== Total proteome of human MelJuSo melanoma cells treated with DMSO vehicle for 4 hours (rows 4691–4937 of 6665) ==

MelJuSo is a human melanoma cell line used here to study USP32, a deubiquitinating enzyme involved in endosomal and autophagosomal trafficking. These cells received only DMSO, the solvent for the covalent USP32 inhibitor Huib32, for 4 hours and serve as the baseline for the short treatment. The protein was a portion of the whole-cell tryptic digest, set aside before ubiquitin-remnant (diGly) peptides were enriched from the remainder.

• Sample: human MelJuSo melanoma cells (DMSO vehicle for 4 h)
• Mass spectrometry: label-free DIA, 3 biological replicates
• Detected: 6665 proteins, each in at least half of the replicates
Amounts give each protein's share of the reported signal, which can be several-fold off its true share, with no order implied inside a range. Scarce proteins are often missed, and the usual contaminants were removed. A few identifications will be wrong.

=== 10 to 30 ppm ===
Symbol	Accession	Description
ABCA3	Q99758	Phospholipid-transporting ATPase ABCA3
ABHD13	Q7L211	Protein ABHD13
ABI2	Q9NYB9	Abl interactor 2
ACBD5	Q5T8D3	Acyl-CoA-binding domain-containing protein 5
ADAM15	Q13444	Disintegrin and metalloproteinase domain-containing protein 15
AGAP3/AGAP1	Q96P47	Arf-GAP with GTPase, ANK repeat and PH domain-containing protein 3
AGFG2/AGFG1	O95081	Arf-GAP domain and FG repeat-containing protein 2
ALG11	Q2TAA5	GDP-Man:Man(3)GlcNAc(2)-PP-Dol alpha-1,2-mannosyltransferase
ALKBH5	Q6P6C2	RNA demethylase ALKBH5
ANKRD44	Q8N8A2	Serine/threonine-protein phosphatase 6 regulatory ankyrin repeat subunit B
ANTXR1	Q9H6X2	Anthrax toxin receptor 1
AP5Z1	O43299	AP-5 complex subunit zeta-1
ARFGEF1	Q9Y6D6	Brefeldin A-inhibited guanine nucleotide-exchange protein 1
ARMCX1	Q9P291	Armadillo repeat-containing X-linked protein 1
ASB3	Q9Y575	Ankyrin repeat and SOCS box protein 3
ASDURF	L0R819	ASNSD1 upstream open reading frame protein
ASF1A	Q9Y294	Histone chaperone ASF1A
ASL	P04424	Argininosuccinate lyase
ASPSCR1	Q9BZE9	Tether containing UBX domain for GLUT4
ASRGL1	Q7L266	Isoaspartyl peptidase/L-asparaginase
ATG16L1	Q676U5	Autophagy-related protein 16-1
ATN1	P54259	Atrophin-1
ATR	Q13535	Serine/threonine-protein kinase ATR
B3GLCT	Q6Y288	Beta-1,3-glucosyltransferase
BBX	Q8WY36	HMG box transcription factor BBX
BCL10	O95999	B-cell lymphoma/leukemia 10
BIRC2	Q13490	Baculoviral IAP repeat-containing protein 2
BOLA3	Q53S33	BolA-like protein 3
BRMS1	Q9HCU9	Breast cancer metastasis-suppressor 1
BRPF1	P55201	Peregrin
C1orf122	Q6ZSJ8	Uncharacterized protein C1orf122
CAAP1	Q9H8G2	Caspase activity and apoptosis inhibitor 1
CACTIN	Q8WUQ7	Splicing factor Cactin
CARD19	Q96LW7	Caspase recruitment domain-containing protein 19
CC2D1B	Q5T0F9	Coiled-coil and C2 domain-containing protein 1B
CCDC25	Q86WR0	Coiled-coil domain-containing protein 25
CCDC71	Q8IV32	Coiled-coil domain-containing protein 71
CCNT1	O60563	Cyclin-T1
CD46	P15529	Membrane cofactor protein
CDK12	Q9NYV4	Cyclin-dependent kinase 12
CDK5RAP1	Q96SZ6	Mitochondrial tRNA methylthiotransferase CDK5RAP1
CDKN3	Q16667	Cyclin-dependent kinase inhibitor 3
CEBPB	P17676	CCAAT/enhancer-binding protein beta
CENPK	Q9BS16	Centromere protein K
CEP41	Q9BYV8	Centrosomal protein of 41 kDa
CHCHD5	Q9BSY4	Coiled-coil-helix-coiled-coil-helix domain-containing protein 5
CHD6/CHD8	Q8TD26	Chromodomain-helicase-DNA-binding protein 6
CHMP4A	Q9BY43	Charged multivesicular body protein 4a
CHMP6	Q96FZ7	Charged multivesicular body protein 6
CHST3	Q7LGC8	Carbohydrate sulfotransferase 3
CHSY1	Q86X52	Chondroitin sulfate synthase 1
CHTF8	P0CG13	Chromosome transmission fidelity protein 8 homolog
CIAO3	Q9H6Q4	Cytosolic iron-sulfur assembly component 3
CKAP2L	Q8IYA6	Cytoskeleton-associated protein 2-like
COX15	Q7KZN9	Heme A synthase COX15
CRIPT	Q9P021	Cysteine-rich PDZ-binding protein
CTSH	P09668	Pro-cathepsin H
CYBRD1	Q53TN4	Plasma membrane ascorbate-dependent reductase CYBRD1
DAP	P51397	Death-associated protein 1
DCAF4	Q8WV16	DDB1- and CUL4-associated factor 4
DDHD2	O94830	Triacylglycerol hydrolase DDHD2
DDX59	Q5T1V6	Probable ATP-dependent RNA helicase DDX59
DHX35	Q9H5Z1	Probable ATP-dependent RNA helicase DHX35
DHX57	Q6P158	Putative ATP-dependent RNA helicase DHX57
DPCD	Q9BVM2	Protein DPCD
DPM3	Q9P2X0	Dolichol-phosphate mannosyltransferase subunit 3
DSCC1	Q9BVC3	Sister chromatid cohesion protein DCC1
DVL2	O14641	Segment polarity protein dishevelled homolog DVL-2
EHHADH	Q08426	Peroxisomal bifunctional enzyme
EHMT1	Q9H9B1	Histone-lysine N-methyltransferase EHMT1
ERCC4	Q92889	DNA repair endonuclease XPF
EXT2	Q93063	Exostosin-2
FAM120C/FAM120A	Q9NX05	Constitutive coactivator of PPAR-gamma-like protein 2
FAM133B	Q5BKY9	Protein FAM133B
FAM3A	P98173	Protein FAM3A
FAM83G	A6ND36	Protein FAM83G
FARP2	O94887	FERM, ARHGEF and pleckstrin domain-containing protein 2
FARS2	O95363	Phenylalanine--tRNA ligase, mitochondrial
FBXO28	Q9NVF7	F-box only protein 28
FBXW11	Q9UKB1	F-box/WD repeat-containing protein 11
FIGNL1	Q6PIW4	Fidgetin-like protein 1
FLCN	Q8NFG4	Folliculin
FNBP4	Q8N3X1	Formin-binding protein 4
FOCAD	Q5VW36	Focadhesin
FOXP1	Q9H334	Forkhead box protein P1
FRMD4A	Q9P2Q2	FERM domain-containing protein 4A
GALNS	P34059	N-acetylgalactosamine-6-sulfatase
GATAD1	Q8WUU5	GATA zinc finger domain-containing protein 1
GDAP1	Q8TB36	Ganglioside-induced differentiation-associated protein 1
GGPS1	O95749	Geranylgeranyl pyrophosphate synthase
GLMN	Q92990	Glomulin
GLMP	Q8WWB7	Glycosylated lysosomal membrane protein
GPATCH8	Q9UKJ3	G patch domain-containing protein 8
GPCPD1	Q9NPB8	Glycerophosphocholine phosphodiesterase GPCPD1
GRN	P28799	Progranulin
GTPBP3	Q969Y2	5-taurinomethyluridine-[tRNA] synthase subunit GTPB3, mitochondrial
HAUS3	Q68CZ6	HAUS augmin-like complex subunit 3
HLA-E	P13747	HLA class I histocompatibility antigen, alpha chain E
HMMR	O75330	Hyaluronan mediated motility receptor
HOXD4/HOXC4/HOXB4	P09016	Homeobox protein Hox-D4
HYAL1	Q12794	Hyaluronidase-1
HYCC1	Q9BYI3	Hyccin
IFNGR1	P15260	Interferon gamma receptor 1
IFRD1	O00458	Interferon-related developmental regulator 1
IFRD2	Q12894	Interferon-related developmental regulator 2
IFT81	Q8WYA0	Intraflagellar transport protein 81 homolog
IRF3	Q14653	Interferon regulatory factor 3
JAK1	P23458	Tyrosine-protein kinase JAK1
JUN/JUND	P05412	Transcription factor Jun
KCTD10	Q9H3F6	BTB/POZ domain-containing adapter for CUL3-mediated RhoA degradation protein 3
KDM4A/KDM4B	O75164	Lysine-specific demethylase 4A
KDM6A	O15550	Lysine-specific demethylase 6A
LCMT2	O60294	tRNA wybutosine-synthesizing protein 4
LEMD2	Q8NC56	LEM domain-containing protein 2
LIN37	Q96GY3	Protein lin-37 homolog
LRP10	Q7Z4F1	Low-density lipoprotein receptor-related protein 10
LRRC41	Q15345	Leucine-rich repeat-containing protein 41
LYSMD1	Q96S90	LysM and putative peptidoglycan-binding domain-containing protein 1
LYSMD2	Q8IV50	LysM and putative peptidoglycan-binding domain-containing protein 2
MAP7D3	Q8IWC1	MAP7 domain-containing protein 3
MCCC1	Q96RQ3	Methylcrotonoyl-CoA carboxylase subunit alpha, mitochondrial
MED13	Q9UHV7	Mediator of RNA polymerase II transcription subunit 13
MED16	Q9Y2X0	Mediator of RNA polymerase II transcription subunit 16
MED25	Q71SY5	Mediator of RNA polymerase II transcription subunit 25
METTL26	Q96S19	Methyltransferase-like 26
MFN2	O95140	Mitofusin-2
MGAT5	Q09328	Alpha-1,6-mannosylglycoprotein 6-beta-N-acetylglucosaminyltransferase A
MGME1	Q9BQP7	Mitochondrial genome maintenance exonuclease 1
MICALL1	Q8N3F8	MICAL-like protein 1
MLST8	Q9BVC4	Target of rapamycin complex subunit LST8
MPZL1	O95297	Myelin protein zero-like protein 1
MT-ND1	P03886	NADH-ubiquinone oxidoreductase chain 1
MTMR14	Q8NCE2	Phosphatidylinositol-3,5-bisphosphate 3-phosphatase MTMR14
MTX3	Q5HYI7	Metaxin-3
MZT2A	Q6P582	Mitotic-spindle organizing protein 2A
NAF1	Q96HR8	H/ACA ribonucleoprotein complex non-core subunit NAF1
NFKBIB	Q15653	NF-kappa-B inhibitor beta
NKAPD1	Q6ZUT1	Uncharacterized protein NKAPD1
NOPCHAP1	Q8N5I9	NOP protein chaperone 1
NRBF2	Q96F24	Nuclear receptor-binding factor 2
NRG1	Q02297	Pro-neuregulin-1, membrane-bound isoform
NSMCE4A	Q9NXX6	Non-structural maintenance of chromosomes element 4 homolog A
NUBPL	Q8TB37	Iron-sulfur cluster transfer protein NUBPL
NUS1	Q96E22	Dehydrodolichyl diphosphate synthase complex subunit NUS1
ODR4	Q5SWX8	Protein odr-4 homolog
OPTN	Q96CV9	Optineurin
ORC4	O43929	Origin recognition complex subunit 4
OSBPL10	Q9BXB5	Oxysterol-binding protein-related protein 10
PANK3	Q9H999	Pantothenate kinase 3
PARP10	Q53GL7	Protein mono-ADP-ribosyltransferase PARP10
PATZ1	Q9HBE1	POZ-, AT hook-, and zinc finger-containing protein 1
PDE1C	Q14123	Dual specificity calcium/calmodulin-dependent 3',5'-cyclic nucleotide phosphodiesterase 1C
PDLIM2	Q96JY6	PDZ and LIM domain protein 2
PEX1	O43933	Peroxisomal ATPase PEX1
PHACTR4	Q8IZ21	Phosphatase and actin regulator 4
PHF23	Q9BUL5	PHD finger protein 23
PIAS2	O75928	E3 SUMO-protein ligase PIAS2
PIGU	Q9H490	GPI-anchor transamidase component PIGU
PLXNA1	Q9UIW2	Plexin-A1
PMS1	P54277	PMS1 protein homolog 1
POLR3E	Q9NVU0	DNA-directed RNA polymerase III subunit RPC5
PPP2R2D	Q66LE6	Serine/threonine-protein phosphatase 2A 55 kDa regulatory subunit B delta isoform
PRKD1	Q15139	Serine/threonine-protein kinase D1
PRXL2B	Q8TBF2	Prostamide/prostaglandin F synthase
RAB11FIP1	Q6WKZ4	Rab11 family-interacting protein 1
RAB29	O14966	Ras-related protein Rab-7L1
RABAC1	Q9UI14	Prenylated Rab acceptor protein 1
RAD1	O60671	Cell cycle checkpoint protein RAD1
RBCK1	Q9BYM8	RanBP-type and C3HC4-type zinc finger-containing protein 1
RBL1	P28749	Retinoblastoma-like protein 1
RHOT1	Q8IXI2	Mitochondrial Rho GTPase 1
RMI2	Q96E14	RecQ-mediated genome instability protein 2
RNF130	Q86XS8	E3 ubiquitin-protein ligase RNF130
RPRD1A/RPRD1B	Q96P16	Regulation of nuclear pre-mRNA domain-containing protein 1A
RTN3	O95197	Reticulon-3
RUFY2/RUFY1	Q8WXA3	RUN and FYVE domain-containing protein 2
SAP30	O75446	Histone deacetylase complex subunit SAP30
SAPCD2	Q86UD0	Suppressor APC domain-containing protein 2
SECISBP2L	Q93073	Selenocysteine insertion sequence-binding protein 2-like
SELENOI	Q9C0D9	Ethanolaminephosphotransferase 1
SEMA4C	Q9C0C4	Semaphorin-4C
SETDB1	Q15047	Histone-lysine N-methyltransferase SETDB1
SGSM2	O43147	Small G protein signaling modulator 2
SIRT6	Q8N6T7	NAD-dependent protein deacylase sirtuin-6
SKA2	Q8WVK7	Spindle and kinetochore-associated protein 2
SLAIN2	Q9P270	SLAIN motif-containing protein 2
SLC12A9	Q9BXP2	Solute carrier family 12 member 9
SLC25A17	O43808	Peroxisomal membrane protein PMP34
SLC35E1	Q96K37	Solute carrier family 35 member E1
SLC39A7	Q92504	Zinc transporter SLC39A7
SLITRK6	Q9H5Y7	SLIT and NTRK-like protein 6
SLMAP	Q14BN4	Sarcolemmal membrane-associated protein
SLU7	O95391	Pre-mRNA-splicing factor SLU7
SMAP2	Q8WU79	Stromal membrane-associated protein 2
SNX10	Q9Y5X0	Sorting nexin-10
SORBS2	O94875	Sorbin and SH3 domain-containing protein 2
SOS1	Q07889	Son of sevenless homolog 1
SOX6	P35712	Transcription factor SOX-6
SPAG7	O75391	Sperm-associated antigen 7
SPIN1	Q9Y657	Spindlin-1
STAU2	Q9NUL3	Double-stranded RNA-binding protein Staufen homolog 2
SUPT20H	Q8NEM7	Transcription factor SPT20 homolog
SYDE1	Q6ZW31	Rho GTPase-activating protein SYDE1
SYNE1	Q8NF91	Nesprin-1
SYNRG	Q9UMZ2	Synergin gamma
SZRD1	Q7Z422	SUZ RNA-binding domain-containing
TAF4	O00268	Transcription initiation factor TFIID subunit 4
TAP1	Q03518	Antigen peptide transporter 1
TBC1D5	Q92609	TBC1 domain family member 5
TCEAL3	Q969E4	Transcription elongation factor A protein-like 3
TEAD1	P28347	Transcriptional enhancer factor TEF-1
TEX261	Q6UWH6	Protein TEX261
THAP12	O43422	52 kDa repressor of the inhibitor of the protein kinase
THNSL1	Q8IYQ7	Threonine synthase-like 1
TLE3	Q04726	Transducin-like enhancer protein 3
TMEM161A	Q9NX61	Transmembrane protein 161A
TMEM70	Q9BUB7	Transmembrane protein 70, mitochondrial
TNIK	Q9UKE5	TRAF2 and NCK-interacting protein kinase
TPGS1	Q6ZTW0	Tubulin polyglutamylase complex subunit 1
TRAPPC12	Q8WVT3	Trafficking protein particle complex subunit 12
TRAPPC13	A5PLN9	Trafficking protein particle complex subunit 13
TRAPPC8	Q9Y2L5	Trafficking protein particle complex subunit 8
TRIM21	P19474	E3 ubiquitin-protein ligase TRIM21
TRIP4	Q15650	Activating signal cointegrator 1
TRMU	O75648	Mitochondrial tRNA-specific 2-thiouridylase 1
TRUB2	O95900	Pseudouridylate synthase TRUB2, mitochondrial
TSC2	P49815	Tuberin
UBR3	Q6ZT12	E3 ubiquitin-protein ligase UBR3
UBXN6	Q9BZV1	UBX domain-containing protein 6
UCKL1	Q9NWZ5	Uridine-cytidine kinase-like 1
UQCC6	Q69YU5	Ubiquinol-cytochrome c reductase complex assembly factor 6
VGLL4	Q14135	Transcription cofactor vestigial-like protein 4
VMA22	Q96NT0	Vacuolar ATPase assembly protein VMA22
VPS8	Q8N3P4	Vacuolar protein sorting-associated protein 8 homolog
WBP4	O75554	WW domain-binding protein 4
WDR20	Q8TBZ3	WD repeat-containing protein 20
WDR35	Q9P2L0	WD repeat-containing protein 35
WDR44	Q5JSH3	WD repeat-containing protein 44
WDR89	Q96FK6	WD repeat-containing protein 89
XPA	P23025	DNA repair protein complementing XP-A cells
XYLT2	Q9H1B5	Xylosyltransferase 2
ZBTB8OS	Q8IWT0	Protein archease
ZCCHC3	Q9NUD5	Zinc finger CCHC domain-containing protein 3
ZMYM2	Q9UBW7	Zinc finger MYM-type protein 2
ZNF800	Q2TB10	Zinc finger protein 800
ZNFX1	Q9P2E3	NFX1-type zinc finger-containing protein 1
ZNHIT3	Q15649	Zinc finger HIT domain-containing protein 3